# rpmD – Large ribosomal subunit protein uL30, Pseudomonas putida

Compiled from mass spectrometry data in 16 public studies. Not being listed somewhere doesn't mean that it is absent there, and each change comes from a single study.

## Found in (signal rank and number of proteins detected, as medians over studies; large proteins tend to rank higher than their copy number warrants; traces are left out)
cultured cells [#440 of 2000 (15 studies, middle half 260 to 610)]

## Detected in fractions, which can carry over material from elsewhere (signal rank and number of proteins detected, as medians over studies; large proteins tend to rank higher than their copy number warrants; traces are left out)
cultured cells, membranes [#200 of 2400 (1 study)]

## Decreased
membrane-enriched fraction of cultured Pseudomonas putida BIRD-1 ΔaepXVW mutant cells; 2-aminoethylphosphonate as sole phosphorus source vs low phosphate: 2.4× (n=3)
engineered Pseudomonas putida KT2440 strain 2162 cells; fleQ deletion vs parent strain: 1.6× (n=4)
Pseudomonas putida KT2440 wild-type strain cultures; acetate vs glucose as carbon source: 4.7× (n=3)
Pseudomonas putida KT2440 isoprenol-producing CRISPRi strains; CRISPRi of PP_0812, PP_0815 vs control strain: 1.5× (n=3)
Pseudomonas putida KT2440 CRISPRi strains engineered for isoprenol production; CRISPRi PP_0368+PP_0751+PP_0812+PP_0815 vs control strain: 1.7× (n=3)
Pseudomonas putida KT2440 CRISPRi strains engineered for isoprenol production; CRISPRi PP_0368+PP_0812+PP_0813+PP_0815 vs control strain: 1.6× (n=3)
Pseudomonas putida KT2440 CRISPRi strains engineered for isoprenol production; CRISPRi PP_0812+PP_0815+PP_4189 vs control strain: 1.6× (n=3)
Pseudomonas putida KT2440 CRISPRi strains engineered for isoprenol production; CRISPRi PP_0813+PP_0814+PP_0815 vs control strain: 1.9× (n=3)